Rattus norvegicus Nitric oxide synthase, inducible (Nos2)

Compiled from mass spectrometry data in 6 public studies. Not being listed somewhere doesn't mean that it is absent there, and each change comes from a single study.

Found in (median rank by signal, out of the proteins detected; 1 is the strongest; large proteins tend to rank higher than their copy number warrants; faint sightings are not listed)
  NR8383 cells: #230 of 1300 (1 study)
  atrial cardiomyocytes: #2900 of 4400 (1 study)

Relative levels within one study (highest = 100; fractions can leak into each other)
  microvascular fragment spheroids 100, angiotumoroids 85, tumor cell spheroids 7

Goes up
  angiotumoroid (tumor cells plus microvascular fragments) vs tumor cell spheroid — angiotumoroids of primary rat breast tumor cells co-cultured with adipose-derived microvascular fragments in low-attachment culture vs spheroids of primary rat breast tumor cells grown in low-attachment culture — 8.3x (n=4)
  iE-DAP (24 h) vs untreated — rat alveolar macrophage NR8383 cells — 4.4x (n=4)
  3D spheroid culture vs 2D monolayer culture — primary cells from DMBA-induced mammary tumours of female Wistar rats, expanded in culture — 2.9x (n=5)

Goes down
  dexamethasone vs untreated, both at 24 h — primary liver sinusoidal endothelial cells from male Sprague Dawley rats, cultured on collagen — 2.5x (n=3)
  dexamethasone plus IL-1β vs IL-1β alone, at 24 h — primary liver sinusoidal endothelial cells from male Sprague Dawley rats, cultured on collagen — 1.8x (n=3)
  iE-DAP with CDX vs iE-DAP alone — rat alveolar macrophage NR8383 cells — 1.7x (n=4)